CAPNS1, Calpain small subunit 1 in Chlorocebus sabaeus [A0A0D9QW63]

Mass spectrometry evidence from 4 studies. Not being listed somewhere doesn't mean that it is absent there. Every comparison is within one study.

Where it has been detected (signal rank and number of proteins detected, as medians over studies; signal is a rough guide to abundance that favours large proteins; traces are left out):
* COS-7 cells  #660 of 7900 (1 study)
* Vero E6 cells (Chlorocebus sabaeus with Severe acute respiratory syndrome coronavirus 2)  #1700 of 4400 (3 studies, 620 to 2900)
* Vero E6 cells  #2500 of 5100 (2 studies, 2000 to 3100)